== PHKA1, Phosphorylase b kinase regulatory subunit alpha, skeletal muscle isoform, Homo sapiens [P46020] ==

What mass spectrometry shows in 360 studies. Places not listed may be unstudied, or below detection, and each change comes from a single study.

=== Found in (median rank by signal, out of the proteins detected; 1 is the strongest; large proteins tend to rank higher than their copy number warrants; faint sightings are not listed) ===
  type 2 skeletal muscle fibers — rank 270 of 1900 (1 study)
  skeletal muscle — rank 540 of 2100 (16 studies, middle half 460 to 700)
  skeletal muscle fibers — rank 600 of 2200 (7 studies, 180 to 710)
  type 1 skeletal muscle fibers — rank 580 of 1900 (1 study)
  PEO1 cells — rank 1100 of 6300 (1 study)
  soleus muscle — rank 1100 of 4700 (2 studies, 780 to 1300)
  vertebra bone marrow — rank 1400 of 5400 (1 study)
  muscle-tendon tissue — rank 1100 of 3000 (1 study)
  pelvis — rank 1500 of 5400 (1 study)
  skull bone marrow — rank 1400 of 4300 (1 study)
  heart left ventricle — rank 1700 of 6800 (2 studies, 1700 to 1800)
  vertebra — rank 1600 of 5700 (1 study)
  pelvis bone marrow — rank 1600 of 5500 (1 study)
  NCI-H1568 cells — rank 1800 of 7200 (1 study)
  left atrium — rank 1700 of 5300 (1 study)
  skull — rank 1700 of 5100 (1 study)
  A549-ACE2 cells — rank 2000 of 6000 (2 studies, 1700 to 2200)
  interventricular septum — rank 1900 of 5400 (1 study)
  A-498 cells — rank 2200 of 7400 (1 study)
  epithelium overlying fibroblastic foci — rank 1300 of 2500 (1 study)
  left ventricle myocardium — rank 1400 of 2700 (1 study)
  colorectal cancer organoid cells — rank 1800 of 4700 (2 studies, 280 to 3400)
  right atrium — rank 1900 of 5200 (2 studies, 1800 to 2100)
  A549 cells (Homo sapiens with Influenza B virus) — rank 2000 of 5300 (1 study)
  A549-ACE2 cells (Homo sapiens with Severe acute respiratory syndrome coronavirus 2) — rank 2100 of 5700 (3 studies, 1700 to 3600)
  TT cells — rank 2500 of 8100 (1 study)
  A549 cells (Homo sapiens with Simian adenovirus Y25 with Severe acute respiratory syndrome coronavirus 2) — rank 2200 of 6400 (1 study)
  A549-ACE2 cells (Homo sapiens with Severe acute respiratory syndrome-related coronavirus) — rank 2100 of 5700 (1 study)
  A549-hACE2 cells (Homo sapiens with Severe acute respiratory syndrome coronavirus 2) — rank 2300 of 6700 (1 study)
  epithelial cells — rank 1500 of 2900 (1 study)
  A549-hACE2 cells — rank 2300 of 6700 (1 study)
  temporal cortex — rank 2100 of 5300 (1 study)
  sperm — rank 2400 of 6800 (2 studies, 1000 to 3800)
  left ventricle — rank 2000 of 4700 (4 studies, 1300 to 2900)
  myocardium — rank 2300 of 6000 (1 study)
  SK-BR-3 cells — rank 2300 of 5600 (1 study)
  cerebellum — rank 1900 of 3800 (1 study)
  liver — rank 2500 of 6300 (2 studies, 1400 to 3600)
  GSC456 glioblastoma stem cells — rank 2600 of 7000 (1 study)
  right ventricle myocardium — rank 1600 of 2600 (1 study)
  HAP1 cells — rank 2700 of 7100 (9 studies, middle half 1900 to 4100)
  coronary artery smooth muscle cells — rank 2000 of 3800 (1 study)
  BT-20 cells — rank 2900 of 8100 (1 study)
  heart — rank 2100 of 4200 (1 study)
  white matter — rank 2700 of 6900 (1 study)
  olfactory bulb — rank 1700 of 2700 (1 study)
  cultured breast cell line — rank 2700 of 6900 (1 study)
  articular chondrocytes — rank 2800 of 7200 (1 study)
  carotid atherosclerotic plaque — rank 2200 of 4400 (1 study)
  2-cell embryo — rank 2600 of 6100 (1 study)
  urothelial cells (Homo sapiens with BK polyomavirus) — rank 2900 of 7500 (1 study)
  HCCLM3 cells — rank 2600 of 5800 (1 study)
  D283 Med cells — rank 3300 of 9600 (1 study)
  gastric cancer cell lines — rank 3000 of 7500 (1 study)
  GP2d cells — rank 2700 of 6200 (1 study)
  KBM-7 cells — rank 3000 of 7500 (1 study)
  high-grade glioma — rank 2400 of 4600 (1 study)
  urothelial cells — rank 3000 of 7500 (1 study)
  organotypic epidermis — rank 2900 of 6700 (1 study)
  trophectoderm-like cells — rank 3300 of 8600 (1 study)
  A549 cells (Homo sapiens with Influenza A virus) — rank 3000 of 7100 (4 studies, 2700 to 3600)
  prostate cancer organoids — rank 3000 of 7100 (1 study)
  Panc 10.05 cells — rank 2600 of 5500 (1 study)
  PSN1 cells — rank 3400 of 8900 (1 study)
  SUM159PT cells — rank 2900 of 6400 (3 studies, 2900 to 4200)
  MDA-MB-231-LM2 cells — rank 2700 of 5600 (1 study)
  Huh7 cells — rank 3900 of 11000 (1 study)
  MCF7 and T47D cells — rank 3200 of 7400 (1 study)
  PC-3 cells — rank 3100 of 7200 (6 studies, 2600 to 5100)
  MM.1S cells — rank 2700 of 5400 (5 studies, 1400 to 3400)
  SK-OV-3 cells — rank 2600 of 4800 (1 study)
  frontal cortex — rank 2900 of 5500 (2 studies, 2300 to 3400)
  BE(2)-C cells — rank 3300 of 7400 (1 study)
  SKM-1 cells — rank 3000 of 6000 (1 study)
  LS180 cells — rank 4000 of 11000 (1 study)
  osteosarcoma cells — rank 3300 of 7100 (1 study)
  thyroid gland — rank 2500 of 4000 (1 study)
  Flp-In 293 cells — rank 3400 of 7700 (1 study)
  HEK293 Flp-In cells — rank 3600 of 8400 (1 study)
  OVCAR-8 cells — rank 3100 of 6000 (1 study)
  prostate cancer cells — rank 3600 of 8400 (2 studies, 2100 to 5200)
  NCI-H292 cells — rank 3100 of 6000 (1 study)
  brain — rank 2900 of 5100 (3 studies, 2700 to 3000)
  T-REx-293 cells — rank 3400 of 7100 (2 studies, 2700 to 4100)
  A549 cells — rank 3400 of 7100 (20 studies, middle half 2600 to 4100)
  retinal pigment epithelium — rank 3400 of 7100 (1 study)
  RKO cells — rank 3400 of 7100 (4 studies, 2900 to 3600)
  MCF7 cells — rank 3500 of 7300 (7 studies, 530 to 4400)
  MIA PaCa-2 cells — rank 3400 of 7000 (3 studies, 3100 to 4900)
  ARPE-19 cells — rank 3700 of 8300 (1 study)
  1321N1 cells — rank 4300 of 11000 (1 study)
  Caco-2 cells — rank 3500 of 7100 (2 studies, 1900 to 5000)
  U251 cells — rank 3400 of 6600 (2 studies, 3200 to 3600)
  lentoid bodies — rank 3900 of 8700 (1 study)
  SH-SY5Y cells — rank 3800 of 8400 (9 studies, middle half 3100 to 4800)
  A549 cells (Homo sapiens with Human adenovirus C serotype 5) — rank 3200 of 5600 (1 study)
  kidney tubular epithelial cells — rank 4100 of 9200 (1 study)
  mammary epithelial and breast cancer cell lines — rank 2800 of 4300 (1 study)
  adrenal gland — rank 3400 of 6300 (3 studies, 1800 to 4300)
  naive pluripotent stem cells — rank 2800 of 4300 (1 study)
  THP-1 cells — rank 3300 of 6200 (2 studies, 2500 to 4200)
  22Rv1 cells — rank 3600 of 7000 (2 studies, 3400 to 3700)
  HEK293T cells — rank 3600 of 7000 (22 studies, middle half 2900 to 4200)
  HEK293 cells — rank 3600 of 7100 (27 studies, middle half 2700 to 4000)
  iPSC-derived myoblasts — rank 3200 of 5700 (1 study)
  iPSC-derived macrophages — rank 4100 of 9100 (1 study)
  right atrial appendage — rank 2700 of 3900 (1 study)
  bone marrow mesenchymal stem cells — rank 3600 of 7100 (1 study)
  nasal epithelium ALI culture (Homo sapiens with Severe acute respiratory syndrome coronavirus 2) — rank 2800 of 4300 (1 study)
  nasal epithelium ALI culture — rank 2900 of 4300 (1 study)
  LNCaP cells — rank 3500 of 6400 (4 studies, 2600 to 5300)
  Ishikawa cells — rank 3600 of 6800 (1 study)
  KCNR cells — rank 4100 of 8700 (1 study)
  UM-UC-3 cells — rank 3100 of 5200 (1 study)
  HEK293T cells (Homo sapiens with Severe acute respiratory syndrome coronavirus 2) — rank 3200 of 5200 (1 study)
  T47D cells — rank 3300 of 5600 (1 study)
  MCF10A cells — rank 3800 of 7300 (4 studies, 2700 to 5000)
  Mast97 cells — rank 4100 of 8700 (1 study)
  mammary xenograft tumor (Homo sapiens with Mus musculus) — rank 4000 of 8100 (1 study)
  glioblastoma cells — rank 3800 of 7200 (3 studies, 2100 to 5400)
  endothelial colony forming cells — rank 4100 of 8300 (1 study)
  JJN-3 cells — rank 4100 of 8400 (1 study)
  renal proximal tubular epithelial cells (Homo sapiens with BK polyomavirus) — rank 3900 of 7500 (1 study)
  PANC-1 cells — rank 3800 of 7200 (4 studies, 3400 to 4800)
  SaOS-2 cells — rank 3800 of 7000 (1 study)
  MAST109 cells — rank 4300 of 8700 (1 study)
  substantia nigra — rank 3200 of 5000 (2 studies, 3100 to 3400)
  renal proximal tubular epithelial cells — rank 4000 of 7500 (1 study)
  OE33 cells — rank 3400 of 5500 (1 study)
  induced pluripotent stem cells — rank 4100 of 8100 (3 studies, 3400 to 6700)
  iPSC-derived neurons — rank 4000 of 7500 (2 studies, 2500 to 5400)
  MDA-MB-468 cells — rank 3800 of 6700 (3 studies, 2800 to 3800)
  NCI-H929 cells — rank 4200 of 8500 (1 study)
  U2OS cells — rank 4000 of 7700 (6 studies, 2500 to 6600)
  giant cell tumor of bone cells — rank 3900 of 7000 (1 study)
  SK-MEL-28 cells — rank 4800 of 11000 (1 study)
  SW1990 cells — rank 3900 of 7000 (1 study)
  BT-474 cells — rank 3700 of 6100 (3 studies, 2400 to 5500)
  K562 cells — rank 3800 of 6500 (12 studies, middle half 3500 to 4500)
  HCT116 cells — rank 3900 of 6900 (8 studies, middle half 3700 to 4400)
  MFM223 and MDA-MB-231 cells — rank 3900 of 6900 (1 study)
  ovarian tumor — rank 4100 of 7300 (3 studies, 3300 to 6200)
  perirhinal cortex — rank 3300 of 4900 (1 study)
  MDA-MB-231 cells — rank 3900 of 6600 (9 studies, middle half 2700 to 4700)
  KM12C cells — rank 3900 of 6800 (1 study)
  iPSC-derived cardiac cells — rank 3900 of 6800 (1 study)
  Jurkat cells — rank 4100 of 7100 (10 studies, middle half 3100 to 4500)
  embryoid bodies — rank 4600 of 8900 (1 study)
  H441 cells — rank 4300 of 7700 (2 studies, 4100 to 4500)
  mesenchymal stem cells — rank 4100 of 6900 (2 studies, 4000 to 4100)
  A375 cells — rank 4400 of 8000 (3 studies, 2100 to 5400)
  pericytes (Homo sapiens with Severe acute respiratory syndrome coronavirus 2) — rank 4000 of 6500 (1 study)
  osteoblasts — rank 4200 of 7100 (1 study)
  esophagus — rank 3800 of 6000 (1 study)
  OV81.2 cells — rank 4200 of 7200 (1 study)
  cardiac organoids — rank 4000 of 6600 (1 study)
  KM12SM cells — rank 4100 of 6700 (1 study)
  SNU-C5 cells (Homo sapiens with Escherichia coli) — rank 4800 of 9100 (1 study)
  GAMG cells — rank 4200 of 7000 (2 studies, 3800 to 4500)
  prefrontal cortex — rank 4600 of 8500 (1 study)
  SK-N-BE(2) cells — rank 4400 of 7600 (1 study)
  SNU-C5 cells — rank 4500 of 8000 (1 study)
  germinal vesicle oocytes — rank 3900 of 6000 (1 study)
  pericytes (Homo sapiens with Human immunodeficiency virus 1 with Severe acute respiratory syndrome coronavirus 2) — rank 4100 of 6500 (1 study)
  intestinal organoid monolayers (Homo sapiens with microbial community) — rank 4100 of 6300 (1 study)
  pericytes — rank 4100 of 6500 (1 study)
  Calu-3 cells — rank 4400 of 7400 (1 study)
  differentiated neural progenitor cells — rank 4000 of 5900 (1 study)
  NB1 cells — rank 4700 of 8300 (2 studies, 3900 to 5500)
  cancer cell lines — rank 4200 of 6600 (1 study)
  Calu-3 cells (Homo sapiens with Severe acute respiratory syndrome coronavirus 2) — rank 4500 of 7400 (2 studies, 4400 to 4600)
  H460 cells — rank 4200 of 6500 (1 study)
  U-87 MG cells — rank 4700 of 7900 (2 studies, 3500 to 5900)
  cervical squamous cell carcinoma cells — rank 4200 of 6300 (1 study)
  HL-60 cells — rank 4100 of 5900 (1 study)
  H1299 cells — rank 4600 of 7500 (2 studies, 4100 to 5100)
  AsPC-1 cells — rank 4400 of 6700 (1 study)
  RCC4 cells — rank 4200 of 6300 (1 study)
  K029A cells — rank 4200 of 6300 (1 study)
  LM2 cells — rank 4600 of 7400 (1 study)
  HaCaT cells — rank 5100 of 9000 (2 studies, 4300 to 5900)
  NCI-H2030 cells — rank 4800 of 7900 (1 study)
  embryonic stem cells — rank 5100 of 8900 (1 study)
  melanoma cells — rank 4700 of 7400 (1 study)
  HepG2 cells — rank 4900 of 8200 (4 studies, 4100 to 5900)
  DLD-1 cells — rank 4900 of 8100 (2 studies, 3600 to 6200)
  foreskin fibroblasts — rank 5100 of 8800 (1 study)
  SW620 cells — rank 4500 of 6800 (3 studies, 3600 to 5300)
  breast tumor — rank 4500 of 6700 (1 study)
  MD55A3 cells — rank 4900 of 7700 (1 study)
  VCaP cells — rank 4700 of 7100 (1 study)
  NCI-H1975 cells — rank 5000 of 7900 (1 study)
  skin organoid epidermis — rank 4800 of 7100 (1 study)
  iPSC-derived retinal pigment epithelium — rank 4900 of 7600 (1 study)
  kidney tubulointerstitium — rank 4700 of 6800 (1 study)
  LS1034 cells — rank 5100 of 7900 (1 study)
  cholangiocytes — rank 5000 of 7500 (1 study)
  Caco-2 cells (Homo sapiens with Severe acute respiratory syndrome coronavirus 2) — rank 5000 of 7400 (1 study)
  cultured cancer cells — rank 5300 of 8300 (1 study)
  valve interstitial cells — rank 5100 of 7600 (1 study)
  A431 cells — rank 5200 of 7900 (1 study)
  HT-29 cells — rank 5400 of 8300 (2 studies, 4800 to 6000)
  lung — rank 5900 of 9800 (2 studies, 4300 to 7500)
  glioma stem cells — rank 5500 of 8500 (2 studies, 4900 to 6200)
  HT-1080 cells — rank 5700 of 8900 (1 study)
  SW480 cells — rank 5400 of 7900 (5 studies, 4400 to 6300)
  OPM-2 cells — rank 5500 of 8100 (1 study)
  BLM cells — rank 5400 of 7700 (1 study)
  SW1463 cells — rank 5800 of 8600 (1 study)
  Flp-In T-REx 293 cells — rank 5700 of 8300 (1 study)
  lymphoma cell lines — rank 6100 of 9100 (1 study)
  Merkel cell carcinoma xenograft tumor (Homo sapiens with Mus musculus) — rank 6800 of 11000 (1 study)
  iPSC-derived cardiomyocytes — rank 7200 of 11000 (1 study)

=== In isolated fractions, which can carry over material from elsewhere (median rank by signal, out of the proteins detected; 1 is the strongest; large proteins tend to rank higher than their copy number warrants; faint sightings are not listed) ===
  U2OS cells, nucleus — rank 200 of 1600 (1 study)
  MCF-12F cells, mitochondria — rank 530 of 2100 (1 study)
  T47D cells, mitochondria — rank 570 of 2100 (1 study)
  spinal cord, synaptoneurosomes — rank 1200 of 5500 (1 study)
  naive pluripotent stem cells, chromatin — rank 1500 of 5600 (1 study)

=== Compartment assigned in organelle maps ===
  cytosol (UniProt gives cell membrane) — NCI-H1975 cells, NCI-H2009 cells, NCI-H727 cells, HEK293 cells, A549 cells
  cytosol, including cytoskeleton (UniProt gives cell membrane) — HCC827 cells, NCI-H322 cells

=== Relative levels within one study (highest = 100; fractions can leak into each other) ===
  HCC70 cells 100, HCC1954 cells 97, SK-BR-3 cells 88, HCC1937 cells 61, down to HCC1569 cells 35
  HCC1143 cells 100, SUM149PT cells 93, HCC38 cells 82, BT-20 cells 70, down to MDA-MB-157 cells 31
  RKO cells 100, HT-29 cells 40, induced pluripotent stem cells 27
  SKM-1 cells 100, MM1 cells 44
  A3 cells 100, PEER cells 86, HPB-ALL cells 79, BE-13 cells 75, down to PF-382 cells 8
  TT cells 100, COR-L24 cells 3, KYSE-270 cells 2, SU.86.86 cells 1
  stromal vascular fraction 100, white adipose tissue 32
  HEK293T cells 100, HCT116 cells 48, U2OS cells 44, RPE1 cells 42
  Panc 10.05 cells 100, PANC-1 cells 59, MIA PaCa-2 cells 54, SW1990 cells 47, down to HPAC cells 9
  fractions of HEK293T cells: REEP5-positive ER membrane vesicles 100, microsomes 46, whole 42
  fractions of MDA-MB-231 cells: small extracellular vesicles 100, large extracellular vesicles 97, motile vesicles 30, blebbisomes 28

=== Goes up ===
  human 22Rv1 prostate cancer cells vs human RWPE-1 benign prostate epithelial cells | 22Rv1 prostate cancer cells vs benign RWPE-1 cells, both in MEM | 2.2× (n=3)
  embryoid bodies differentiated from human HS980 embryonic stem cells vs human HS980 embryonic stem cells | embryoid body differentiation vs undifferentiated stem cells | 1.3× (n=3)
  human IMR90 lung fibroblasts | replicative senescence vs proliferative cells | 1.5× (n=4)
  H9 human embryonic stem cells differentiating into induced neurons by NGN2 induction | day 2 vs day 0 of neuronal differentiation | 1.5× (n=2)
  H9 human embryonic stem cells differentiating into induced neurons by NGN2 induction | day 4 vs day 0 of neuronal differentiation | 1.5× (n=2)
  H9 human embryonic stem cells differentiating into induced neurons by NGN2 induction | day 6 vs day 0 of neuronal differentiation | 1.5× (n=2)
  H9 human embryonic stem cells differentiating into induced neurons by NGN2 induction | day 8 vs day 0 of neuronal differentiation | 1.3× (n=2)
  human iPSC-derived cardiomyocytes | day 60 vs day 5 of maturation, wild type | 3.3× (n=3)
  human iPSC-derived cardiomyocytes | day 60 vs day 5 of maturation, cTnC D65A mutant | quantified only in D65A day 60 flat (n=3)
  human iPSC-derived endothelial cells vs human induced pluripotent stem cells | iPSC-derived endothelial cells (day 21) vs undifferentiated iPSCs | quantified only in iEC (n=3)
  human induced pluripotent stem cells differentiated into keratinocytes in culture | passage 0 vs day 17 of differentiation | 1.8× (n=5)
  human iPSC-derived (KOLF2.1J) neurons differentiated for 21 days | HSV-1 (MOI 1, 5 days) vs mock infection | 1.5× (n=3)
  human Ff-I01 iPSCs differentiated into hepatocyte-like cells in 2D culture | day 9 of differentiation vs day 0 iPSCs | 1.8× (n=3)
  human K562 chronic myeloid leukemia cells and their imatinib-resistant derivative ImR | imatinib-resistant ImR vs parental K562, both drug-free | 1.4× (n=4)
  human LNCaP prostate cancer cells vs human RWPE-1 benign prostate epithelial cells | LNCaP prostate cancer cells vs benign RWPE-1 cells, both in MEM | 3.5× (n=3)
  human pancreatic ductal adenocarcinoma cells | JWJ-01-306 (5 days) vs DMSO | 1.6× (n=3)
  pancreatic cells differentiated in vitro from human embryonic stem cell line HUES8 | day 59 duct-like organoids vs day 13 pancreatic progenitors | 1.5× (n=3)
  human PC3 prostate cancer cells vs human RWPE-1 benign prostate epithelial cells | PC3 prostate cancer cells vs benign RWPE-1 cells, both in MEM | 3.2× (n=3)
  human ReNcell neural stem cells differentiated into neurons | day 18 vs day 0 of neuronal induction, 2D culture | 1.6× (n=2)
  human ReNcell neural stem cells differentiated into neurons | day 18 vs day 0 of neuronal induction, 3D culture | 1.5× (n=2)
  human SH-SY5Y neuroblastoma cells | differentiation for 10 days vs undifferentiated, wild type | 1.6× (n=3)
  laser-microdissected grey matter of temporal cortex from human post-mortem brain | semantic dementia vs non-demented controls | 1.5× (n=22)

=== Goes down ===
  human A375 melanoma cells | CR-1-31-B (10 nM, 36 h) vs DMSO | 1.8× (n=4)
  patient-derived GNS166 glioma stem cells cultured as adherent neural stem cell cultures | 5 µM FRB44 vs untreated | 1.6× (n=4)
  patient-derived GNS166 glioma stem cells cultured as adherent neural stem cell cultures | 5 µM FRB56 vs untreated | 1.6× (n=4)
  human HEK293 cells | COX6B1 knockout vs wild type | 1.7× (n=3)
  human HEK293 wild-type cells | hypoxia (1% O2, 1 week) vs normoxia (21% O2) | 1.9× (n=3)
  human HEK293T cells | cPDS vs untreated | 1.7× (n=5)
  human induced pluripotent stem cells 201B7 vs human dermal fibroblasts HDF1388 in culture | iPSC 201B7 vs parental dermal fibroblasts | 2.4× (n=3)
  human Ff-I01 iPSCs differentiated into hepatocyte-like cells in 2D culture | day 17 of differentiation vs day 0 iPSCs | 5× (n=2)
  human Ff-I01 iPSCs differentiated into hepatocyte-like cells in 2D culture | day 21 of differentiation vs day 0 iPSCs | 2.3× (n=3)
  human LUHMES cells differentiated towards neurons in culture | day 15 of differentiation vs day 0, wild type | 1.9× (n=3)
  early-stage non-small cell lung cancer tumours | squamous cell carcinoma vs adenocarcinoma | 1.4× (n=32)
  early-stage non-small cell lung cancer tumours | large cell neuroendocrine carcinoma vs adenocarcinoma | 1.4× (n=10)
  in vitro differentiated human SGBS adipocytes | 10 µM TBBPA vs DMSO (4 days) | 1.5× (n=4)
  in vitro differentiated human SGBS adipocytes | 10 µM TBBPA vs DMSO (8 days) | 2.4× (n=4)
  in vitro differentiated human SGBS adipocytes | 10 µM TBBPS vs DMSO (8 days) | 1.7× (n=4)
  in vitro differentiated human SGBS adipocytes | 10 µM TCBPA vs DMSO (8 days) | 2.7× (n=4)

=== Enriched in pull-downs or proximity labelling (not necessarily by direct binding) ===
  anti-FLAG pull-downs from human 293FT cells | FLAG-SPSB1 pull-down vs empty vector pull-down | quantified only in SPSB1 bait (n=4)
  Sid-bait resin pull-downs from human cultured cells | Sid bait pull-down vs resin without bait, untreated cells | quantified only in untreated, Sid (n=3)
  Sid-bait resin pull-downs from human cultured cells | Sid bait pull-down vs resin without bait, monensin-treated cells | quantified only in monensin, Sid (n=3)
  anti-FLAG pull-downs from human Flp-In T-REx HEK293 cells inducibly expressing V5-FLAG-tagged GCase or empty vector | wild-type GCase pull-down vs empty vector control | 4.7× (n=2)
  anti-FLAG pull-downs from human Flp-In T-REx HEK293 cells inducibly expressing V5-FLAG-tagged GCase or empty vector | E326K GCase pull-down vs empty vector control | 4.4× (n=2)
  anti-FLAG pull-downs from human Flp-In T-REx HEK293 cells inducibly expressing V5-FLAG-tagged GCase or empty vector | L444P GCase pull-down vs empty vector control | 4.5× (n=2)
  streptavidin pull-downs of biotinylated proteins from human Flp-In T-REx HEK293 cells | TurboID-SCAPER pull-down vs untagged cells, both with combretastatin A4 | 4.7× (n=2)
  streptavidin pull-downs from human HEK293T (Flp-In T-REx 293) cells with tetracycline-induced expression of the biotin ligase BirA*, grown with biotin | PSMC2-BirA* pull-down vs BirA* alone | 3.8× (n=4)
  BioID1 streptavidin pull-downs from human HEK293T cells | BioID1-LRRK2 pull-down vs BioID1 tag alone | 2.4× (n=8)
  BioID2 streptavidin pull-downs from human HEK293T cells | BioID2-LRRK2 pull-down vs BioID2 tag alone | 8.1× (n=9)
  streptavidin pull-downs with biotinylated monobodies from human K562 cell lysate | AS25 monobody pull-down vs HA4 Y87A control monobody pull-down | quantified only in AS25 (n=3)

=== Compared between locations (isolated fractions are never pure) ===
  Homo sapiens CD4+ T cells | membrane/organelle fraction vs cytosol, resting cells | 1.6× higher (n=3)
  extracellular vesicles from human MDA-MB-231 breast cancer cells | MoVes vs small EVs | 3.2× lower (n=3)
  Homo sapiens | RKO cells vs iPSCs | 3.6× higher (n=3)
  Homo sapiens skeletal muscle | type II vs type I fibers, before training | 2× higher (n=12)
  Homo sapiens skeletal muscle | type II vs type I fibers, before training | 1.9× higher (n=12)
  Homo sapiens skeletal muscle fibers | fast-twitch vs slow-twitch fibers, before training | 3× higher (n=5)
  Homo sapiens | type 2 vs type 1 fibres, before training | 2.5× higher (n=5)
  Homo sapiens | whole adipose tissue vs stromal vascular fraction | 2.8× lower (n=7)

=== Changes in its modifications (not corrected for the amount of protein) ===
  K683 ubiquitination (GlyGly-Lys) (P46020): human A549-ACE2 cells | SARS-CoV-2 infection (24 h) vs mock | 1.6× higher (n=4)
  S7 phosphorylation (P46020): human PANC-1 pancreatic carcinoma cells | vvDD-IL2 vaccinia virus infection vs mock | 1.4× lower (n=4)
  S729 phosphorylation (P46020): human BT-474 cells | 10% serum (10 min) vs untreated | 7.3× lower (n=4)
  S758 phosphorylation (P46020): human retinal pigment epithelial cells | USP7 inhibitor (2 h) vs untreated | 3.4× higher (n=3)
  S758 phosphorylation (P46020): human retinal pigment epithelial cells | USP7 inhibitor (4 h) vs untreated | 4.1× higher (n=2)
  S758 phosphorylation (P46020): human retinal pigment epithelial cells | okadaic acid vs untreated | 1.5× higher (n=3)
  S972 phosphorylation (P46020): differentiated human SGBS adipocytes at day 12 | 2 µM rosiglitazone vs solvent control | quantified only in rosiglitazone (n=4)
  S981 phosphorylation (P46020): human cardiac myocytes (HCM) in culture | 10% serum (10 min) vs untreated | 9.6× lower (n=4)
  S981 phosphorylation (P46020): human HaCaT cells | 10% serum (10 min) vs untreated | 1.7× lower (n=4)
  S981 phosphorylation (P46020): human ML-1 cells | 10% serum (10 min) vs untreated | 2.4× lower (n=4)
  S985 phosphorylation (P46020): human A549-ACE2 cells | SARS-CoV-2 infection (24 h) vs mock | 2.7× lower (n=3)
  S985 phosphorylation (P46020): human HaCaT cells | 10% serum (10 min) vs untreated | 2.1× higher (n=4)